# Iqcf3 – IQ domain-containing protein F3, Mus musculus

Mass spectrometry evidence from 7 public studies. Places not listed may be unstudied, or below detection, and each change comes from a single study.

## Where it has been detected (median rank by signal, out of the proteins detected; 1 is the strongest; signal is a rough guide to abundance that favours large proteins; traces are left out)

- astrocytes: rank 760 of 6100 (1 study)
- testis: rank 5300 of 8400 (1 study)

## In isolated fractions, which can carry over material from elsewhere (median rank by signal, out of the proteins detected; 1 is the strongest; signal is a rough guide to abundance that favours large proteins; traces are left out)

- gonadal white adipocytes, culture medium: rank 490 of 6900 (1 study)
- brown adipose tissue, mitochondria: rank 1200 of 4300 (1 study)

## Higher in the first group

- postnatal day 5 vs day 2 — oocytes isolated from mouse ovaries — 2.2x (n=6)
- postnatal day 15 vs day 10 — oocytes isolated from mouse ovaries — 1.6x (n=6)

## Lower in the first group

- Mov10l1 conditional knockout vs littermate control — testes of adult mice — quantified only in Control (n=5)
- NHWD870 (4 mg/kg, 3 weeks) vs untreated — testis of six-week-old male C57 mice — 2.3x (n=3)